PCDHGB6, Protocadherin gamma-B6 in Homo sapiens

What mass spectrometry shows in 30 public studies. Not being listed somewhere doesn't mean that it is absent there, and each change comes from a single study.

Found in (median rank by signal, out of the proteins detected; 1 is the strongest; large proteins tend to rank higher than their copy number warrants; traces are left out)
• induced neurons; rank 1900 of 6700 (4 studies, 1400 to 4600)
• cortical organoids; rank 1900 of 5500 (2 studies, 1600 to 2200)
• iPSC-derived astrocytes (Homo sapiens with JC polyomavirus); rank 2200 of 7600 (1 study)
• iPSC-derived cortical neurons; rank 1800 of 4600 (1 study)
• iPSC-derived neurons; rank 2500 of 7400 (4 studies, 2000 to 3500)
• iPSC-derived astrocytes; rank 2600 of 6900 (3 studies, 1500 to 3000)
• cerebral organoids; rank 2700 of 7300 (2 studies, 2400 to 3100)
• iPSC-derived cardioids; rank 2300 of 4600 (1 study)
• midbrain organoids; rank 3300 of 6300 (1 study)
• iPSC-derived retinal pigment epithelium; rank 4200 of 7600 (1 study)
• iPSC-derived cardiac cells; rank 4300 of 6800 (1 study)
• iPSC-derived cardiomyocytes; rank 5700 of 11000 (1 study)
• iPSC-derived neural cells; rank 4900 of 8300 (1 study)
• iPSC-derived neuronal cells; rank 5200 of 7600 (1 study)

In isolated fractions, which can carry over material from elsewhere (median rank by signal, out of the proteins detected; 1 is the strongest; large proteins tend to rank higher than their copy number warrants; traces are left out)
• iPSC-derived astrocytes, extracellular vesicles; rank 630 of 3600 (1 study)
• iPSC-derived astrocytes, extracellular vesicles (Homo sapiens with JC polyomavirus); rank 680 of 3600 (1 study)

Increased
• day 43 vs day 0 of differentiation, in human cerebral organoids derived from stem cells: 1.5× (n=4)
• day 70 vs day 0 of differentiation, in human cerebral organoids derived from stem cells: 1.8× (n=4)
• day 120 vs day 0 of differentiation, in human cerebral organoids derived from stem cells: 2.1× (n=4)
• cortical organoids (IDMA medium) vs undifferentiated iPSCs, in 10-week cortical organoids differentiated from human induced pluripotent stem cells vs human induced pluripotent stem cells (UCLiOO017-A-1 line): 8× (n=3)
• 14 days of differentiation (PBS) vs undifferentiated, in human neural stem cells differentiated in culture for 14 days vs human neural stem cells in culture: 2.1× (n=3)
• Ngn2-induced neurons (18 days) vs hiPSCs, in human hiPSC-derived Ngn2-induced neurons vs human hiPSCs: 21× (n=2)
• day 1 vs day 0 of neuronal differentiation, in H9 human embryonic stem cells differentiating into induced neurons by NGN2 induction: 2.3× (n=2)
• day 2 vs day 0 of neuronal differentiation, in H9 human embryonic stem cells differentiating into induced neurons by NGN2 induction: 2.8× (n=2)
• day 4 vs day 0 of neuronal differentiation, in H9 human embryonic stem cells differentiating into induced neurons by NGN2 induction: 4.7× (n=2)
• day 6 vs day 0 of neuronal differentiation, in H9 human embryonic stem cells differentiating into induced neurons by NGN2 induction: 5.9× (n=2); this study has 3 more such comparisons
• day 7 of neuronal induction vs undifferentiated iPSCs, in human iPSC-derived cells carrying doxycycline-inducible NGN2, cultured feeder-free: 2.2× (n=3)
• day 14 of neuronal induction vs undifferentiated iPSCs, in human iPSC-derived cells carrying doxycycline-inducible NGN2, cultured feeder-free: 3.5× (n=3)
• day 60 vs day 5 of maturation, cTnC D65A mutant, in human iPSC-derived cardiomyocytes: quantified only in D65A day 60 flat (n=3)
• day 3 of neuronal differentiation vs undifferentiated iPSCs, in human KOLF2.1J iPSCs differentiated into neurons in culture: 8.2× (n=5)
• day 7 of neuronal differentiation vs undifferentiated iPSCs, in human KOLF2.1J iPSCs differentiated into neurons in culture: 26× (n=5)
• day 10 of neuronal differentiation vs undifferentiated iPSCs, in human KOLF2.1J iPSCs differentiated into neurons in culture: 37× (n=5)
• day 14 of neuronal differentiation vs undifferentiated iPSCs, in human KOLF2.1J iPSCs differentiated into neurons in culture: 48× (n=5); this study has 2 more such comparisons
• day 5 vs day 3 of doxycycline-induced NGN3 differentiation, in human NGN3-inducible iPSC-derived neurons (NGN3m line) differentiated in culture: quantified only in Day 5 (n=3)

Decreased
• prototypic OROV BeAn infection vs mock, in brain organoids derived from human induced pluripotent stem cells: 2.5× (n=3)
• novel reassortant OROV infection vs mock, in brain organoids derived from human induced pluripotent stem cells: 2.3× (n=3)
• SARS-CoV-2 infection (24 h) vs mock, in human Calu-3 cells: 2× (n=3)
• MERS-CoV infection (24 h) vs mock, in human Huh7 hepatoma cells: 1.8× (n=3)
• JC polyomavirus infection (day 21) vs mock infection, in small extracellular vesicles from the supernatant of human iPSC-derived astrocytes: 1.6× (n=4)
• JC polyomavirus infection (day 28) vs mock infection, in small extracellular vesicles from the supernatant of human iPSC-derived astrocytes: 1.6× (n=4)
• TNFα and IL-1β stimulation (14 days) vs unstimulated, in small extracellular vesicles from the supernatant of human iPSC-derived astrocytes: 1.9× (n=5)